Felis catus 26S proteasome non-ATPase regulatory subunit 1 (PSMD1)

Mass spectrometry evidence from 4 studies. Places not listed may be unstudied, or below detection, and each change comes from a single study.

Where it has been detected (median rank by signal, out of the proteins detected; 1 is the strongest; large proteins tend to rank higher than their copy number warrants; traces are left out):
- renal cortex — rank 280 of 2600 (1 study)
- renal medulla — rank 500 of 2400 (1 study)
- oocytes — rank 850 of 3200 (1 study)
- brain — rank 710 of 1300 (1 study)
- skeletal muscle — rank 1100 of 2100 (1 study)